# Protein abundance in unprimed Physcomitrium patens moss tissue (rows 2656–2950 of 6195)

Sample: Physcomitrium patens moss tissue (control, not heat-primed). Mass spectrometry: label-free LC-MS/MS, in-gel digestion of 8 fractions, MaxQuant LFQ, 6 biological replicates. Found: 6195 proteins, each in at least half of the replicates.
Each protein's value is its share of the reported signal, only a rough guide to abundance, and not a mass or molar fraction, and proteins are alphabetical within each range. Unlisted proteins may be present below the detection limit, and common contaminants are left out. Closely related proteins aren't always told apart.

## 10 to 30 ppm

| gene name | description | matched species |
| --- | --- | --- |
| Arl8A2 | Arl8-family small GTPase | Physcomitrium patens |
| ARPC4 | Actin-related protein 2/3 complex subunit 4 | Physcomitrium patens |
| CDKA | Cyclin-dependent kinase A2 | Physcomitrium patens |
| chlN | Light-independent protochlorophyllide reductase subunit N | Physcomitrium patens |
| cslD3 | Cellulose synthase-like D3, glycosyltransferase family 2 protein | Physcomitrium patens |
| dioxa | 4,5 dioxygenase extradiol | Physcomitrium patens |
| HTA1504 | Histone H2A | Physcomitrium patens |
| hxk3 | Phosphotransferase | Physcomitrium patens |
| MKK1c | Mitogen-activated protein kinase kinase 1c | Physcomitrium patens |
| MPK4b | Mitogen-activated protein kinase 4b | Physcomitrium patens |
| nad1 | NADH-ubiquinone oxidoreductase chain 1 | Physcomitrium patens |
| NFC1501 | Nucleosome remodeling factor, p48 subunit | Physcomitrium patens |
| PHOTA1 | PHOTA1 phototropin A1 blue light photoreceptor | Physcomitrium patens |
| PHYPADRAFT_104795 | Phosphatidic acid phosphatase type 2/haloperoxidase domain-containing protein | Physcomitrium patens |
| PHYPADRAFT_105451 | Phospholipase D | Physcomitrella patens |
| PHYPADRAFT_107211 | G10 protein | Physcomitrium patens |
| PHYPADRAFT_108802 | CAAX prenyl protease 2/Lysostaphin resistance protein A-like domain-containing protein | Physcomitrium patens |
| PHYPADRAFT_110083 | DUF7733 domain-containing protein | Physcomitrium patens |
| PHYPADRAFT_111231 | Probable bifunctional methylthioribulose-1-phosphate dehydratase/enolase-phosphatase E1 | Physcomitrium patens |
| PHYPADRAFT_111758 | Predicted protein | Physcomitrella patens |
| PHYPADRAFT_112098 | Tryptophan synthase | Physcomitrella patens |
| PHYPADRAFT_113500 | Uncharacterized protein | Physcomitrella patens |
| PHYPADRAFT_113584 | Uncharacterized protein | Physcomitrella patens |
| PHYPADRAFT_113647 | Uncharacterized protein | Physcomitrella patens |
| PHYPADRAFT_113743 | Cation-transporting ATPase | Physcomitrella patens |
| PHYPADRAFT_113891 | Predicted protein | Physcomitrella patens |
| PHYPADRAFT_113937 | Predicted protein | Physcomitrella patens |
| PHYPADRAFT_114508 | Predicted protein | Physcomitrella patens |
| PHYPADRAFT_114928 | 3-hydroxybutyryl-CoA dehydrogenase | Physcomitrium patens |
| PHYPADRAFT_115656 | Predicted protein | Physcomitrella patens |
| PHYPADRAFT_116319 | Predicted protein | Physcomitrella patens |
| PHYPADRAFT_118134 | Molybdenum cofactor sulfurase | Physcomitrella patens |
| PHYPADRAFT_119257 | Uncharacterized protein | Physcomitrella patens |
| PHYPADRAFT_119767 | Uncharacterized protein | Physcomitrella patens |
| PHYPADRAFT_119999 | Predicted protein | Physcomitrella patens |
| PHYPADRAFT_120036 | Predicted protein | Physcomitrella patens |
| PHYPADRAFT_120609 | Predicted protein | Physcomitrella patens |
| PHYPADRAFT_121420 | Predicted protein | Physcomitrella patens |
| PHYPADRAFT_121553 | Predicted protein | Physcomitrella patens |
| PHYPADRAFT_121970 | Predicted protein | Physcomitrella patens |
| PHYPADRAFT_122110 | Predicted protein | Physcomitrella patens |
| PHYPADRAFT_122808 | Predicted protein | Physcomitrella patens |
| PHYPADRAFT_124035 | Predicted protein | Physcomitrella patens |
| PHYPADRAFT_124578 | Predicted protein | Physcomitrella patens |
| PHYPADRAFT_125599 | Predicted protein | Physcomitrella patens |
| PHYPADRAFT_125653 | 5-formyltetrahydrofolate cyclo-ligase | Physcomitrella patens |
| PHYPADRAFT_125797 | Predicted protein | Physcomitrella patens |
| PHYPADRAFT_126689 | Predicted protein | Physcomitrella patens |
| PHYPADRAFT_127692 | Predicted protein | Physcomitrella patens |
| PHYPADRAFT_127903 | Predicted protein | Physcomitrella patens |
| PHYPADRAFT_128154 | Predicted protein | Physcomitrella patens |
| PHYPADRAFT_128349 | Acireductone dioxygenase 1 | Physcomitrium patens |
| PHYPADRAFT_128936 | Predicted protein | Physcomitrella patens |
| PHYPADRAFT_129336 | Predicted protein | Physcomitrella patens |
| PHYPADRAFT_129468 | Predicted protein | Physcomitrella patens |
| PHYPADRAFT_129734 | Predicted protein | Physcomitrella patens |
| PHYPADRAFT_130647 | Predicted protein | Physcomitrella patens |
| PHYPADRAFT_131806 | DnaJ protein ERDJ3B | Physcomitrium patens |
| PHYPADRAFT_132148 | Predicted protein | Physcomitrella patens |
| PHYPADRAFT_132331 | Predicted protein | Physcomitrella patens |
| PHYPADRAFT_132431 | Predicted protein | Physcomitrella patens |
| PHYPADRAFT_133065 | Predicted protein | Physcomitrella patens |
| PHYPADRAFT_133341 | Predicted protein | Physcomitrella patens |
| PHYPADRAFT_134439 | Predicted protein | Physcomitrella patens |
| PHYPADRAFT_134992 | Predicted protein | Physcomitrella patens |
| PHYPADRAFT_135116 | Predicted protein | Physcomitrella patens |
| PHYPADRAFT_135715 | Predicted protein | Physcomitrella patens |
| PHYPADRAFT_137140 | Predicted protein | Physcomitrella patens |
| PHYPADRAFT_137270 | Predicted protein | Physcomitrella patens |
| PHYPADRAFT_137825 | Predicted protein | Physcomitrella patens |
| PHYPADRAFT_137922 | Predicted protein | Physcomitrella patens |
| PHYPADRAFT_137949 | Predicted protein | Physcomitrella patens |
| PHYPADRAFT_141131 | Predicted protein | Physcomitrella patens |
| PHYPADRAFT_141751 | Predicted protein | Physcomitrella patens |
| PHYPADRAFT_142294 | Predicted protein | Physcomitrella patens |
| PHYPADRAFT_142331 | Predicted protein | Physcomitrella patens |
| PHYPADRAFT_142707 | Predicted protein | Physcomitrella patens |
| PHYPADRAFT_143147 | Uncharacterized protein | Physcomitrium patens |
| PHYPADRAFT_143179 | Predicted protein | Physcomitrella patens |
| PHYPADRAFT_143240 | Predicted protein | Physcomitrella patens |
| PHYPADRAFT_144009 | Predicted protein | Physcomitrella patens |
| PHYPADRAFT_144264 | Predicted protein | Physcomitrella patens |
| PHYPADRAFT_145315 | Uncharacterized protein | Physcomitrium patens |
| PHYPADRAFT_145634 | Predicted protein | Physcomitrella patens |
| PHYPADRAFT_146006 | Glucose-1-phosphate adenylyltransferase | Physcomitrella patens |
| PHYPADRAFT_146842 | Autophagy-related protein | Physcomitrium patens |
| PHYPADRAFT_147053 | Predicted protein | Physcomitrella patens |
| PHYPADRAFT_148515 | Predicted protein | Physcomitrella patens |
| PHYPADRAFT_148824 | Pyruvate kinase | Physcomitrella patens |
| PHYPADRAFT_149175 | Predicted protein | Physcomitrella patens |
| PHYPADRAFT_149604 | Serine/threonine-protein phosphatase 2A 55 kDa regulatory subunit B | Physcomitrella patens |
| PHYPADRAFT_149772 | Predicted protein | Physcomitrella patens |
| PHYPADRAFT_149776 | Predicted protein | Physcomitrella patens |
| PHYPADRAFT_150026 | Predicted protein | Physcomitrella patens |
| PHYPADRAFT_151185 | Predicted protein | Physcomitrella patens |
| PHYPADRAFT_151456 | Predicted protein | Physcomitrella patens |
| PHYPADRAFT_151597 | ATP-dependent Clp protease proteolytic subunit | Physcomitrella patens |
| PHYPADRAFT_151688 | Predicted protein | Physcomitrella patens |
| PHYPADRAFT_151993 | Reticulon-like protein | Physcomitrella patens |
| PHYPADRAFT_152314 | Predicted protein | Physcomitrella patens |
| PHYPADRAFT_152928 | Predicted protein | Physcomitrella patens |
| PHYPADRAFT_153167 | Glucose-1-phosphate adenylyltransferase | Physcomitrella patens |
| PHYPADRAFT_153617 | Predicted protein | Physcomitrella patens |
| PHYPADRAFT_153718 | Predicted protein | Physcomitrella patens |
| PHYPADRAFT_153830 | Predicted protein | Physcomitrella patens |
| PHYPADRAFT_154003 | Predicted protein | Physcomitrella patens |
| PHYPADRAFT_154128 | Predicted protein | Physcomitrella patens |
| PHYPADRAFT_154305 | Importin N-terminal domain-containing protein | Physcomitrium patens |
| PHYPADRAFT_154549 | Predicted protein | Physcomitrella patens |
| PHYPADRAFT_154832 | Predicted protein | Physcomitrella patens |
| PHYPADRAFT_15522 | Predicted protein | Physcomitrella patens |
| PHYPADRAFT_155573 | Predicted protein | Physcomitrella patens |
| PHYPADRAFT_158517 | Predicted protein | Physcomitrella patens |
| PHYPADRAFT_158878 | Uncharacterized protein | Physcomitrella patens |
| PHYPADRAFT_161083 | PIFI-like Ig-like domain-containing protein | Physcomitrium patens |
| PHYPADRAFT_161093 | NAD(P)-binding domain-containing protein | Physcomitrium patens |
| PHYPADRAFT_161354 | Peptidyl-prolyl cis-trans isomerase | Physcomitrium patens |
| PHYPADRAFT_161483 | Dynamin-related GTPase | Physcomitrium patens |
| PHYPADRAFT_161812 | Predicted protein | Physcomitrella patens |
| PHYPADRAFT_161961 | Predicted protein | Physcomitrella patens |
| PHYPADRAFT_162217 | Predicted protein | Physcomitrella patens |
| PHYPADRAFT_162250 | Predicted protein | Physcomitrella patens |
| PHYPADRAFT_162342 | Predicted protein | Physcomitrella patens |
| PHYPADRAFT_163193 | Predicted protein | Physcomitrella patens |
| PHYPADRAFT_163507 | Citrate synthase | Physcomitrium patens |
| PHYPADRAFT_163593 | DUF7794 domain-containing protein | Physcomitrium patens |
| PHYPADRAFT_163814 | phosphoethanolamine N-methyltransferase | Physcomitrium patens |
| PHYPADRAFT_163869 | Lipoyl-binding domain-containing protein | Physcomitrium patens |
| PHYPADRAFT_164902 | Predicted protein | Physcomitrella patens |
| PHYPADRAFT_165263 | DNA-directed RNA polymerase subunit beta | Physcomitrium patens |
| PHYPADRAFT_165345 | Predicted protein | Physcomitrella patens |
| PHYPADRAFT_165403 | Uncharacterized protein | Physcomitrium patens |
| PHYPADRAFT_165470 | RNA polymerase Rpb4/RPC9 core domain-containing protein | Physcomitrium patens |
| PHYPADRAFT_166136 | Shikimate kinase | Physcomitrium patens |
| PHYPADRAFT_166547 | Predicted protein | Physcomitrella patens |
| PHYPADRAFT_166787 | Predicted protein | Physcomitrella patens |
| PHYPADRAFT_167243 | Translation machinery-associated protein 22 | Physcomitrium patens |
| PHYPADRAFT_167900 | Predicted protein | Physcomitrella patens |
| PHYPADRAFT_167945 | Protein RER1 | Physcomitrium patens |
| PHYPADRAFT_168735 | Uncharacterized protein | Physcomitrium patens |
| PHYPADRAFT_16879 | Predicted protein | Physcomitrella patens |
| PHYPADRAFT_169207 | Predicted protein | Physcomitrella patens |
| PHYPADRAFT_169342 | Pyruvate kinase | Physcomitrium patens |
| PHYPADRAFT_169387 | TOG domain-containing protein | Physcomitrium patens |
| PHYPADRAFT_169862 | Predicted protein | Physcomitrella patens |
| PHYPADRAFT_169864 | Uncharacterized protein | Physcomitrium patens |
| PHYPADRAFT_170297 | pyridoxal 5'-phosphate synthase (glutamine hydrolyzing) | Physcomitrium patens |
| PHYPADRAFT_170320 | J domain-containing protein | Physcomitrium patens |
| PHYPADRAFT_170354 | Predicted protein | Physcomitrella patens |
| PHYPADRAFT_170480 | Predicted protein | Physcomitrella patens |
| PHYPADRAFT_170499 | Citrate transporter-like domain-containing protein | Physcomitrium patens |
| PHYPADRAFT_170776 | Predicted protein | Physcomitrella patens |
| PHYPADRAFT_171123 | Methyltransferase FkbM domain-containing protein | Physcomitrium patens |
| PHYPADRAFT_171169 | Uncharacterized protein | Physcomitrium patens |
| PHYPADRAFT_171657 | Predicted protein | Physcomitrella patens |
| PHYPADRAFT_172211 | Predicted protein | Physcomitrella patens |
| PHYPADRAFT_172609 | Predicted protein | Physcomitrium patens |
| PHYPADRAFT_172843 | Predicted protein | Physcomitrella patens |
| PHYPADRAFT_172927 | Uncharacterized protein | Physcomitrium patens |
| PHYPADRAFT_173053 | Predicted protein | Physcomitrella patens |
| PHYPADRAFT_177306 | Sialate O-acetylesterase domain-containing protein | Physcomitrium patens |
| PHYPADRAFT_178031 | Uncharacterized protein | Physcomitrella patens |
| PHYPADRAFT_178437 | Uncharacterized protein | Physcomitrium patens |
| PHYPADRAFT_179096 | Vacuolar protein sorting-associated protein 28 homolog | Physcomitrium patens |
| PHYPADRAFT_18025 | Predicted protein | Physcomitrella patens |
| PHYPADRAFT_181106 | chorismate mutase | Physcomitrium patens |
| PHYPADRAFT_181260 | 60S ribosomal protein L13 | Physcomitrella patens |
| PHYPADRAFT_182007 | Predicted protein | Physcomitrella patens |
| PHYPADRAFT_182250 | Predicted protein | Physcomitrella patens |
| PHYPADRAFT_182493 | 60S ribosomal protein L13 | Physcomitrium patens |
| PHYPADRAFT_184291 | Endoplasmic reticulum vesicle transporter C-terminal domain-containing protein | Physcomitrium patens |
| PHYPADRAFT_184573 | Predicted protein | Physcomitrella patens |
| PHYPADRAFT_185097 | Serine aminopeptidase S33 domain-containing protein | Physcomitrium patens |
| PHYPADRAFT_185733 | CBS domain-containing protein | Physcomitrium patens |
| PHYPADRAFT_185888 | Predicted protein | Physcomitrella patens |
| PHYPADRAFT_186437 | Sucrose synthase | Physcomitrium patens |
| PHYPADRAFT_186620 | Predicted protein | Physcomitrella patens |
| PHYPADRAFT_187098 | Purple acid phosphatase | Physcomitrium patens |
| PHYPADRAFT_188031 | Predicted protein | Physcomitrella patens |
| PHYPADRAFT_188728 | Predicted protein | Physcomitrella patens |
| PHYPADRAFT_189362 | Predicted protein | Physcomitrella patens |
| PHYPADRAFT_189861 | Predicted protein | Physcomitrella patens |
| PHYPADRAFT_189977 | Peptidase S9 prolyl oligopeptidase catalytic domain-containing protein | Physcomitrium patens |
| PHYPADRAFT_190421 | phosphoglycerate mutase (2,3-diphosphoglycerate-independent) | Physcomitrium patens |
| PHYPADRAFT_191233 | Large ribosomal subunit protein uL4m | Physcomitrium patens |
| PHYPADRAFT_191269 | CDP-diacylglycerol--serine O-phosphatidyltransferase | Physcomitrium patens |
| PHYPADRAFT_191392 | Predicted protein | Physcomitrella patens |
| PHYPADRAFT_191779 | Enoyl reductase (ER) domain-containing protein | Physcomitrium patens |
| PHYPADRAFT_192098 | Uncharacterized protein | Physcomitrella patens |
| PHYPADRAFT_192148 | Malonate--CoA ligase | Physcomitrium patens |
| PHYPADRAFT_193263 | Predicted protein | Physcomitrella patens |
| PHYPADRAFT_193640 | Uncharacterized protein | Physcomitrium patens |
| PHYPADRAFT_193642 | Eukaryotic translation initiation factor 3 subunit J | Physcomitrium patens |
| PHYPADRAFT_194407 | Splicing factor subunit | Physcomitrium patens |
| PHYPADRAFT_194502 | Matrin-type domain-containing protein | Physcomitrium patens |
| PHYPADRAFT_19474 | Predicted protein | Physcomitrella patens |
| PHYPADRAFT_196215 | J domain-containing protein | Physcomitrium patens |
| PHYPADRAFT_196448 | Mitochondrial carnitine/acylcarnitine carrier-like protein | Physcomitrium patens |
| PHYPADRAFT_196551 | Predicted protein | Physcomitrella patens |
| PHYPADRAFT_196730 | Predicted protein | Physcomitrella patens |
| PHYPADRAFT_197962 | Predicted protein | Physcomitrella patens |
| PHYPADRAFT_198264 | T-complex protein 1 subunit eta | Physcomitrium patens |
| PHYPADRAFT_198340 | mannose-1-phosphate guanylyltransferase | Physcomitrium patens |
| PHYPADRAFT_198656 | 60S ribosomal protein L27 | Physcomitrium patens |
| PHYPADRAFT_198665 | Proteasome subunit alpha type | Physcomitrella patens |
| PHYPADRAFT_199773 | Eukaryotic translation initiation factor 2 subunit beta | Physcomitrium patens |
| PHYPADRAFT_200793 | AP complex subunit sigma | Physcomitrium patens |
| PHYPADRAFT_201169 | NADPH--cytochrome P450 reductase | Physcomitrella patens |
| PHYPADRAFT_204180 | N-carbamoylputrescine amidase | Physcomitrium patens |
| PHYPADRAFT_204199 | Predicted protein | Physcomitrella patens |
| PHYPADRAFT_204276 | Methyltransferase type 11 domain-containing protein | Physcomitrium patens |
| PHYPADRAFT_204620 | Predicted protein | Physcomitrella patens |
| PHYPADRAFT_205373 | Plastocyanin | Physcomitrium patens |
| PHYPADRAFT_205506 | Uncharacterized protein | Physcomitrella patens |
| PHYPADRAFT_206206 | Predicted protein | Physcomitrella patens |
| PHYPADRAFT_206246 | Uncharacterized protein | Physcomitrium patens |
| PHYPADRAFT_206813 | Predicted protein | Physcomitrella patens |
| PHYPADRAFT_208202 | Hemoglobin | Physcomitrium patens |
| PHYPADRAFT_208398 | 40S ribosomal protein S8 | Physcomitrium patens |
| PHYPADRAFT_208572 | Peptidase S26 domain-containing protein | Physcomitrium patens |
| PHYPADRAFT_208608 | Predicted protein | Physcomitrella patens |
| PHYPADRAFT_210994 | TIP41-like protein | Physcomitrium patens |
| PHYPADRAFT_211089 | Plectin/eS10 N-terminal domain-containing protein | Physcomitrium patens |
| PHYPADRAFT_212150 | Predicted protein | Physcomitrella patens |
| PHYPADRAFT_212739 | OTU domain-containing protein | Physcomitrium patens |
| PHYPADRAFT_215543 | CCT-beta | Physcomitrium patens |
| PHYPADRAFT_215905 | Tyrosinase copper-binding domain-containing protein | Physcomitrium patens |
| PHYPADRAFT_217344 | Uncharacterized protein | Physcomitrium patens |
| PHYPADRAFT_217424 | T-complex protein 1 subunit gamma | Physcomitrium patens |
| PHYPADRAFT_218894 | Predicted protein | Physcomitrella patens |
| PHYPADRAFT_219372 | anthranilate phosphoribosyltransferase | Physcomitrium patens |
| PHYPADRAFT_220670 | Formamidase | Physcomitrium patens |
| PHYPADRAFT_221303 | Glycolipid transfer protein domain-containing protein | Physcomitrium patens |
| PHYPADRAFT_221664 | Eukaryotic translation initiation factor 3 subunit L | Physcomitrium patens |
| PHYPADRAFT_222011 | Predicted protein | Physcomitrella patens |
| PHYPADRAFT_222981 | Predicted protein | Physcomitrella patens |
| PHYPADRAFT_224019 | DNA gyrase subunit B | Physcomitrella patens |
| PHYPADRAFT_224039 | Rcd1-like protein | Physcomitrium patens |
| PHYPADRAFT_224426 | CAAX prenyl protease | Physcomitrium patens |
| PHYPADRAFT_224777 | Prefoldin subunit 1 | Physcomitrium patens |
| PHYPADRAFT_225790 | Predicted protein | Physcomitrella patens |
| PHYPADRAFT_227834 | Activator of Hsp90 ATPase AHSA1-like N-terminal domain-containing protein | Physcomitrium patens |
| PHYPADRAFT_231066 | Predicted protein | Physcomitrella patens |
| PHYPADRAFT_23136 | Uncharacterized protein | Physcomitrella patens |
| PHYPADRAFT_231474 | Predicted protein | Physcomitrella patens |
| PHYPADRAFT_232539 | Predicted protein | Physcomitrella patens |
| PHYPADRAFT_233711 | Hyaluronan/mRNA-binding protein domain-containing protein | Physcomitrium patens |
| PHYPADRAFT_233819 | Predicted protein | Physcomitrella patens |
| PHYPADRAFT_233835 | Predicted protein | Physcomitrella patens |
| PHYPADRAFT_234250 | Predicted protein | Physcomitrella patens |
| PHYPADRAFT_2556 | Predicted protein | Physcomitrella patens |
| PHYPADRAFT_26250 | Predicted protein | Physcomitrella patens |
| PHYPADRAFT_28762 | Predicted protein | Physcomitrella patens |
| PHYPADRAFT_30044 | Predicted protein | Physcomitrella patens |
| PHYPADRAFT_32627 | Predicted protein | Physcomitrella patens |
| PHYPADRAFT_3319 | Glycosyltransferase | Physcomitrella patens |
| PHYPADRAFT_36050 | Predicted protein | Physcomitrella patens |
| PHYPADRAFT_37148 | Predicted protein | Physcomitrella patens |
| PHYPADRAFT_44234 | Predicted protein | Physcomitrella patens |
| PHYPADRAFT_44384 | Predicted protein | Physcomitrella patens |
| PHYPADRAFT_48197 | Predicted protein | Physcomitrella patens |
| PHYPADRAFT_51607 | Predicted protein | Physcomitrella patens |
| PHYPADRAFT_51937 | Predicted protein | Physcomitrella patens |
| PHYPADRAFT_55030 | Predicted protein | Physcomitrella patens |
| PHYPADRAFT_59230 | Predicted protein | Physcomitrella patens |
| PHYPADRAFT_61094 | Bryoporin | Physcomitrium patens |
| PHYPADRAFT_61470 | Predicted protein | Physcomitrella patens |
| PHYPADRAFT_64788 | Predicted protein | Physcomitrella patens |
| PHYPADRAFT_65080 | Predicted protein | Physcomitrella patens |
| PHYPADRAFT_65434 | Predicted protein | Physcomitrella patens |
| PHYPADRAFT_66428 | Predicted protein | Physcomitrella patens |
| PHYPADRAFT_72129 | Protein-L-isoaspartate O-methyltransferase | Physcomitrella patens |
| PHYPADRAFT_72140 | Predicted protein | Physcomitrella patens |
| PHYPADRAFT_76520 | Elongation factor 1 alpha | Physcomitrium patens |
| PHYPADRAFT_77520 | Malate dehydrogenase | Physcomitrella patens |
| PHYPADRAFT_79552 | LIM zinc-binding domain-containing protein | Physcomitrium patens |
| PHYPADRAFT_79650 | Predicted protein | Physcomitrella patens |
| PHYPADRAFT_8890 | Predicted protein | Physcomitrella patens |
| PHYPADRAFT_92121 | Uncharacterized protein | Physcomitrium patens |
| PHYPADRAFT_95447 | Predicted protein | Physcomitrella patens |
| PHYPADRAFT_96217 | Uncharacterized protein | Physcomitrium patens |
| ppabcc11 | ATP-binding cassette transporter, subfamily C, member 11, group MRP protein PpABCC11 | Physcomitrella patens |
| ppabci9 | ATP-binding cassette transporter, subfamily I, member 9, ABC component protein PpABCI9 | Physcomitrium patens |
| PpAGO1a | Argonaute family member | Physcomitrella patens |
| psaC | Photosystem I iron-sulfur center | Physcomitrium patens |
| PSE1 | Polyunsaturated fatty acid specific elongation enzyme 1 | Physcomitrium patens |
| RabA24 | Rab11/RabA-family small GTPase | Physcomitrium patens |
| RabA52 | Rab11/RabA-family small GTPase | Physcomitrium patens |
| RabG12 | Rab7/RabG-family small GTPase | Physcomitrella patens |
| rpoB | DNA-directed RNA polymerase subunit beta | Physcomitrium patens |
| Sep4a | Uncharacterized protein | Physcomitrium patens |
| SYP12A1 | Qa-SNARE, Sso1/Syntaxin1-type, SYP12A-group | Physcomitrium patens |
| VAMP72B3 | R-SNARE, VAMP72-family | Physcomitrium patens |
| VPS33 | SM/Sec1-family protein | Physcomitrella patens |
| YKT6A2 | R-SNARE, YKT6-family | Physcomitrella patens |